## Bos taurus SEPTIN9, Septin 9

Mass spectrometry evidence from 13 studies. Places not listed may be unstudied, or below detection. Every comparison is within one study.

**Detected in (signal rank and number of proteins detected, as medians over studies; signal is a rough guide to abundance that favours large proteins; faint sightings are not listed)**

  arcuate nucleus | rank 230 of 4300 (1 study)
  rumen epithelium | rank 590 of 3000 (1 study)
  kidney | rank 870 of 5200 (1 study)
  cerebral cortex | rank 490 of 1200 (1 study)
  blastocyst | rank 730 of 2200 (2 studies, 660 to 800)
  submandibular gland | rank 980 of 3100 (1 study)
  corpus luteum | rank 810 of 1700 (1 study)
  endometrial epithelial cells | rank 810 of 1700 (1 study)
  milk somatic cells | rank 830 of 1500 (1 study)

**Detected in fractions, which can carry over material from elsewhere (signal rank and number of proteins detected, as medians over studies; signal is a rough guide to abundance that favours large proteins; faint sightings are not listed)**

  endometrium, decellularized extracellular matrix | rank 310 of 1900 (1 study)
  oviduct, decellularized extracellular matrix | rank 410 of 2500 (1 study)
  ovarian cortex, decellularized extracellular matrix | rank 420 of 1900 (1 study)
  ovarian medulla, decellularized extracellular matrix | rank 460 of 2200 (1 study)

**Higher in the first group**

  blastocyst vs 8-12 cell stage [pools of 4 in vivo-developed embryos from Holstein donor cows]: 6.8× (n=4)

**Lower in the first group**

  pregnancy month >7 vs month 1-2 [corpus luteum of German Fleckvieh dairy cows]: 2.5× (n=8)

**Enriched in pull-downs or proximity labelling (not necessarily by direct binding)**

  anti-alpha4s pull-down vs OX8 control antibody pull-down [immunoprecipitates from bovine testis]: 4.5× (n=4)